Title: Slc35f6 (Solute carrier family 35 member F6), Rattus norvegicus [Q5RKH7]

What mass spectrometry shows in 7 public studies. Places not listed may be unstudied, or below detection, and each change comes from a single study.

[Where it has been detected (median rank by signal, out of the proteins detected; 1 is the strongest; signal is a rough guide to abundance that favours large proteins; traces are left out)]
* cardiac fibroblasts; rank 1800 of 2800 (1 study)
* oligodendrocyte precursor cells; rank 2100 of 3400 (1 study)
* heart; rank 4400 of 6700 (1 study)
* INS-1E cells; rank 6300 of 10000 (1 study)

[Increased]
* NHE6 knockout vs wild type [hippocampus of young (1.5-month-old) male rats]: 1.4× (n=7)
* NHE6 knockout vs wild type [hippocampus of 8.5-month-old male rats]: 1.4× (n=7)
* 3 h after oleic acid vs before treatment [lung tissue of rats]: 1.6× (n=3)

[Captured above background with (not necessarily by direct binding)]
* UV crosslinking vs no UV, after pacSph labelling [streptavidin pull-downs of pacSph-labelled sphingolipid-protein complexes from Sgpl1-knockout rat Ins1E cells]: 5.1× (n=4, technical repeats)

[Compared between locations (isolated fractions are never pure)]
* membrane fraction vs total lysate [Rattus norvegicus INS-1E cells]: 2.1× higher (n=3)
* nucleus vs total lysate [Rattus norvegicus INS-1E cells]: 2.7× higher (n=3)